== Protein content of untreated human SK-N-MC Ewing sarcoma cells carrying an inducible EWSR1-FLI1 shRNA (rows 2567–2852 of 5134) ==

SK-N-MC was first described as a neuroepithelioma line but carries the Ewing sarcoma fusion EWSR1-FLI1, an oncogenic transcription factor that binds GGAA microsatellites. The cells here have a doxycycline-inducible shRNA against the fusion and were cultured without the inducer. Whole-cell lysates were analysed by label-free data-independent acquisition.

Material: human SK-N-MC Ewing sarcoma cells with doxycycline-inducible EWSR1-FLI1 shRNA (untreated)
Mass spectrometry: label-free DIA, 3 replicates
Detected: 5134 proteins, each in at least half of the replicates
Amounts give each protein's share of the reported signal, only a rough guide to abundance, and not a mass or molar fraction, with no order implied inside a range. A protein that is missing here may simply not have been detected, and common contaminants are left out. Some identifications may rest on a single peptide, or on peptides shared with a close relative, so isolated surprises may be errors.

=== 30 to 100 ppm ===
ACAA1, 3-ketoacyl-CoA thiolase, peroxisomal
ACAP2, Arf-GAP with coiled-coil, ANK repeat and PH domain-containing protein 2
ACTR10, Actin-related protein 10
ADPGK, ADP-dependent glucokinase
AKAP8, A-kinase anchor protein 8
ALDH1B1, Aldehyde dehydrogenase X, mitochondrial
ALDH5A1, Succinate-semialdehyde dehydrogenase, mitochondrial
ANPEP, Aminopeptidase N
AP1S1, AP-1 complex subunit sigma-1A
ARMC10, Armadillo repeat-containing protein 10
ATP2A3, Sarcoplasmic/endoplasmic reticulum calcium ATPase 3
ATP2B1, Plasma membrane calcium-transporting ATPase 1
ATP6V1D, V-type proton ATPase subunit D
CADM4, Cell adhesion molecule 4
CAPN2, Calpain-2 catalytic subunit
CDK9, Cyclin-dependent kinase 9
CENPF, Centromere protein F
CHD1, Chromodomain-helicase-DNA-binding protein 1
CLASP2, CLIP-associating protein 2
CLPTM1L, Lipid scramblase CLPTM1L
CNIH4, Protein cornichon homolog 4
CNOT9, CCR4-NOT transcription complex subunit 9
CNTNAP1, Contactin-associated protein 1
COG7, Conserved oligomeric Golgi complex subunit 7
COL6A3, Collagen alpha-3(VI) chain
CORO7, Coronin-7
CPD, Carboxypeptidase D
CROCC, Rootletin
CSNK2A1, Casein kinase II subunit alpha
DPF2, Zinc finger protein ubi-d4
DPM1, Dolichol-phosphate mannosyltransferase subunit 1
EBP, 3-beta-hydroxysteroid-Delta(8),Delta(7)-isomerase
EMC2, ER membrane protein complex subunit 2
FAM162A, Protein FAM162A
FXN, Frataxin, mitochondrial
GAR1, H/ACA ribonucleoprotein complex subunit 1
GNL3L, Guanine nucleotide-binding protein-like 3-like protein
GTF3C1, General transcription factor 3C polypeptide 1
HEATR3, HEAT repeat-containing protein 3
HSPA1L, Heat shock 70 kDa protein 1-like
KIAA1217, Sickle tail protein homolog
KIF15, Kinesin-like protein KIF15
KNTC1, Kinetochore-associated protein 1
LRRC41, Leucine-rich repeat-containing protein 41
LUZP1, Leucine zipper protein 1
MAST4, Microtubule-associated serine/threonine-protein kinase 4
MED23, Mediator of RNA polymerase II transcription subunit 23
MFF, Mitochondrial fission factor
MRPL14, Large ribosomal subunit protein uL14m
MRPL49, Large ribosomal subunit protein mL49
MRPS26, Small ribosomal subunit protein mS26
MTPN, Myotrophin
MTR, Methionine synthase
MYL6, Myosin light polypeptide 6
MYO5A, Unconventional myosin-Va
NAIP, Baculoviral IAP repeat-containing protein 1
NDUFB6, NADH dehydrogenase [ubiquinone] 1 beta subcomplex subunit 6
NECAP2, Adaptin ear-binding coat-associated protein 2
NMD3, 60S ribosomal export protein NMD3
NOC4L, Nucleolar complex protein 4 homolog
NT5C3A, Cytosolic 5'-nucleotidase 3A
OAS3, 2'-5'-oligoadenylate synthase 3
OSBP2, Oxysterol-binding protein 2
OXR1, Oxidation resistance protein 1
PCID2, PCI domain-containing protein 2
PCNP, PEST proteolytic signal-containing nuclear protein
PCOLCE, Procollagen C-endopeptidase enhancer 1
PELO, Protein pelota homolog
PIGS, GPI-anchor transamidase component PIGS
PIK3CD, Phosphatidylinositol 4,5-bisphosphate 3-kinase catalytic subunit delta isoform
PKN1, Serine/threonine-protein kinase N1
POLE, DNA polymerase epsilon catalytic subunit A
PPFIA1, Liprin-alpha-1
PPFIBP1, Liprin-beta-1
PPIP5K2, Inositol hexakisphosphate and diphosphoinositol-pentakisphosphate kinase 2
PPP1R14B, Protein phosphatase 1 regulatory subunit 14B
PPP2R5E, Serine/threonine-protein phosphatase 2A 56 kDa regulatory subunit epsilon isoform
PPP3R1, Calcineurin subunit B type 1
PRC1, Protein regulator of cytokinesis 1
PRKAA1, 5'-AMP-activated protein kinase catalytic subunit alpha-1
PRKACA, cAMP-dependent protein kinase catalytic subunit alpha
PRKCI, Protein kinase C iota type
PRPSAP1, Phosphoribosyl pyrophosphate synthase-associated protein 1
PTPRF, Receptor-type tyrosine-protein phosphatase F
PUS1, Pseudouridylate synthase 1 homolog
RAB11B, Ras-related protein Rab-11B
RAB34, Ras-related protein Rab-34
RAB8A, Ras-related protein Rab-8A
RBM17, Splicing factor 45
RBM22, Pre-mRNA-splicing factor RBM22
RHOB, Rho-related GTP-binding protein RhoB
RHOG, Rho-related GTP-binding protein RhoG
RIC1, Guanine nucleotide exchange factor subunit RIC1
RPL37, Large ribosomal subunit protein eL37
RPP30, Ribonuclease P protein subunit p30
SACM1L, Phosphatidylinositol-3-phosphatase SAC1
SCP2, Sterol carrier protein 2
SCYL2, SCY1-like protein 2
SENP3, Sentrin-specific protease 3
SLC38A2, Sodium-coupled neutral amino acid symporter 2
SMC5, Structural maintenance of chromosomes protein 5
SQLE, Squalene monooxygenase
SRR, Serine racemase
STMN2, Stathmin-2
STRIP1, Striatin-interacting protein 1
THNSL1, Threonine synthase-like 1
TIA1, Cytotoxic granule associated RNA binding protein TIA1
TLN2, Talin-2
TONSL, Tonsoku-like protein
TP53RK, EKC/KEOPS complex subunit TP53RK
TRIM33, E3 ubiquitin-protein ligase TRIM33
TRMT6, tRNA (adenine(58)-N(1))-methyltransferase non-catalytic subunit TRM6
VPS11, Vacuolar protein sorting-associated protein 11 homolog
WDR48, WD repeat-containing protein 48
ZC3H11A, Zinc finger CCCH domain-containing protein 11A
ZNF512, Zinc finger protein 512

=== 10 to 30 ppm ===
ADCK2, Uncharacterized aarF domain-containing protein kinase 2
AGO2, Protein argonaute-2
AK6, Adenylate kinase isoenzyme 6
AKAP1, A-kinase anchor protein 1, mitochondrial
ARAF, Serine/threonine-protein kinase A-Raf
ARFIP1, Arfaptin-1
ARL2BP, ADP-ribosylation factor-like protein 2-binding protein
ASAP1, Arf-GAP with SH3 domain, ANK repeat and PH domain-containing protein 1
ATAD3B, ATPase family AAA domain-containing protein 3B
BANF1, Barrier-to-autointegration factor
BRAT1, Integrator complex assembly factor BRAT1
CBL, E3 ubiquitin-protein ligase CBL
CCDC22, Coiled-coil domain-containing protein 22
CD163L1, Scavenger receptor cysteine-rich type 1 protein M160
CEP170, Centrosomal protein of 170 kDa
CISD1, CDGSH iron-sulfur domain-containing protein 1
CISD2, CDGSH iron-sulfur domain-containing protein 2
CNOT10, CCR4-NOT transcription complex subunit 10
CNOT2, CCR4-NOT transcription complex subunit 2
CPVL, Probable serine carboxypeptidase CPVL
CRYZL1, Quinone oxidoreductase-like protein 1
CTBP2, C-terminal-binding protein 2
CTIF, CBP80/20-dependent translation initiation factor
CTR9, RNA polymerase-associated protein CTR9 homolog
CUEDC2, CUE domain-containing protein 2
DCUN1D1, DCN1-like protein 1
DDAH2, Putative hydrolase DDAH2
DDX3Y, ATP-dependent RNA helicase DDX3Y
DDX41, Probable ATP-dependent RNA helicase DDX41
DDX56, Probable ATP-dependent RNA helicase DDX56
DHRS7B, Dehydrogenase/reductase SDR family member 7B
DLGAP5, Disks large-associated protein 5
DNASE2, Deoxyribonuclease-2-alpha
DNPH1, 5-hydroxymethyl-dUMP N-hydrolase
DOCK10, Dedicator of cytokinesis protein 10
DR1, Protein Dr1
DUS3L, tRNA-dihydrouridine(47) synthase [NAD(P)(+)]-like
ECSIT, Evolutionarily conserved signaling intermediate in Toll pathway, mitochondrial
EEFSEC, Selenocysteine-specific elongation factor
EFHD2, EF-hand domain-containing protein D2
EPHA3, Ephrin type-A receptor 3
ERBIN, Erbin
ERGIC1, Endoplasmic reticulum-Golgi intermediate compartment protein 1
FLT1, Vascular endothelial growth factor receptor 1
FUCA1, Tissue alpha-L-fucosidase
GBA1, Lysosomal acid glucosylceramidase
GBP5, Guanylate-binding protein 5
GDPD5, Glycerophosphodiester phosphodiesterase domain-containing protein 5
GLMN, Glomulin
GLYR1, Cytokine-like nuclear factor N-PAC
GNE, Bifunctional UDP-N-acetylglucosamine 2-epimerase/N-acetylmannosamine kinase
GNPNAT1, Glucosamine 6-phosphate N-acetyltransferase
GOLGA3, Golgin subfamily A member 3
GSK3B, Glycogen synthase kinase-3 beta
GUSB, Beta-glucuronidase
H1-0, Histone H1.0
HAS1, Hyaluronan synthase 1
HEBP1, Heme-binding protein 1
HEXB, Beta-hexosaminidase subunit beta
HOOK3, Protein Hook homolog 3
HSPA6, Heat shock 70 kDa protein 6
IGSF8, Immunoglobulin superfamily member 8
INPP5D, Phosphatidylinositol 3,4,5-trisphosphate 5-phosphatase 1
INTS1, Integrator complex subunit 1
INTS13, Integrator complex subunit 13
IRAK4, Interleukin-1 receptor-associated kinase 4
IRGQ, Immunity-related GTPase family Q protein
ITK, Tyrosine-protein kinase ITK/TSK
JAK1, Tyrosine-protein kinase JAK1
KIF22, Kinesin-like protein KIF22
KLC4, Kinesin light chain 4
LAMA1, Laminin subunit alpha-1
LCP1, Plastin-2
LDHAL6A, L-lactate dehydrogenase A-like 6A
LGALS1, Galectin-1
LIN7A, Protein lin-7 homolog A
LSM12, Protein LSM12
MAK16, Protein MAK16 homolog
MAPRE2, Microtubule-associated protein RP/EB family member 2
MARK2, Serine/threonine-protein kinase MARK2
MBLAC2, Acyl-coenzyme A thioesterase MBLAC2
ME1, NADP-dependent malic enzyme
MIA2, Melanoma inhibitory activity protein 2
MIA3, Transport and Golgi organization protein 1 homolog
MON2, Protein MON2 homolog
MRPL28, Large ribosomal subunit protein bL28m
MRPL9, Large ribosomal subunit protein bL9m
MSTO1, Protein misato homolog 1
MTA1, Metastasis-associated protein MTA1
MYL1, Myosin light chain 1/3, skeletal muscle isoform
MYO1D, Unconventional myosin-Id
MYO5C, Unconventional myosin-Vc
NBAS, NBAS subunit of NRZ tethering complex
NDUFB9, NADH dehydrogenase [ubiquinone] 1 beta subcomplex subunit 9
NEDD1, Protein NEDD1
NHEJ1, Non-homologous end-joining factor 1
NIT1, Deaminated glutathione amidase
NOL6, Nucleolar protein 6
NPAT, Protein NPAT
NUDT3, Diphosphoinositol polyphosphate phosphohydrolase 1
NUP188, Nucleoporin NUP188
NUP35, Nucleoporin NUP35
NUTF2, Nuclear transport factor 2
OSBPL11, Oxysterol-binding protein-related protein 11
PALB2, Partner and localizer of BRCA2
PBXIP1, Pre-B-cell leukemia transcription factor-interacting protein 1
PDCL3, Phosducin-like protein 3
PECAM1, Platelet endothelial cell adhesion molecule
PEF1, Peflin
PEX14, Peroxisomal membrane protein PEX14
PIBF1, Progesterone-induced-blocking factor 1
PIGK, GPI-anchor transamidase
PITHD1, PITH domain-containing protein 1
PNPO, Pyridoxine-5'-phosphate oxidase
PON2, Serum paraoxonase/arylesterase 2
PPP1R9B, Neurabin-2
PPP3CA, Protein phosphatase 3 catalytic subunit alpha
PPP4R1, Serine/threonine-protein phosphatase 4 regulatory subunit 1
PTPRK, Receptor-type tyrosine-protein phosphatase kappa
RAB13, Ras-related protein Rab-13
RAB23, Ras-related protein Rab-23
RABGAP1L, Rab GTPase-activating protein 1-like
RAD21, Double-strand-break repair protein rad21 homolog
RALBP1, RalA-binding protein 1
RANBP9, Ran-binding protein 9
RAP1B, Ras-related protein Rap-1b
RAP2B, Ras-related protein Rap-2b
RBM12B, RNA-binding protein 12B
RBM15, RNA-binding protein 15
REEP5, Receptor expression-enhancing protein 5
SEC24A, Protein transport protein Sec24A
SEH1L, Nucleoporin SEH1
SFXN3, Sideroflexin-3
SLC37A4, Glucose-6-phosphate exchanger SLC37A4
SNRPB, Small nuclear ribonucleoprotein-associated proteins B and B'
SNTB2, Beta-2-syntrophin
STAM, Signal transducing adapter molecule 1
STAMBP, STAM-binding protein
SUCLG2, Succinate--CoA ligase [GDP-forming] subunit beta, mitochondrial
SULT1A1, Sulfotransferase 1A1
SURF1, Surfeit locus protein 1
SYNJ2BP, Synaptojanin-2-binding protein
TAB1, TGF-beta-activated kinase 1 and MAP3K7-binding protein 1
TARS3, Threonine--tRNA ligase 2, cytoplasmic
TBC1D2B, TBC1 domain family member 2B
TBC1D4, TBC1 domain family member 4
THY1, Thy-1 membrane glycoprotein
TIMELESS, Protein timeless homolog
TMT1A, Thiol S-methyltransferase TMT1A
TMX2, Thioredoxin-related transmembrane protein 2
TPBG, Trophoblast glycoprotein
TRAPPC4, Trafficking protein particle complex subunit 4
TRIM56, E3 ubiquitin-protein ligase TRIM56
TST, Thiosulfate sulfurtransferase
TTC28, Tetratricopeptide repeat protein 28
TUBB2B, Tubulin beta-2B chain
TXNDC12, Thioredoxin domain-containing protein 12
UBE2T, Ubiquitin-conjugating enzyme E2 T
UBR7, Putative E3 ubiquitin-protein ligase UBR7
UFC1, Ubiquitin-fold modifier-conjugating enzyme 1
UPF3B, Regulator of nonsense transcripts 3B
UQCR10, Cytochrome b-c1 complex subunit 9
UTP4, U3 small nucleolar RNA-associated protein 4 homolog
VMA21, Vacuolar ATPase assembly integral membrane protein VMA21
VPS16, Vacuolar protein sorting-associated protein 16 homolog
VPS18, Vacuolar protein sorting-associated protein 18 homolog
VPS8, Vacuolar protein sorting-associated protein 8 homolog
VRK2, Serine/threonine-protein kinase VRK2
XRCC4, DNA repair protein XRCC4
ZBTB11, Zinc finger and BTB domain-containing protein 11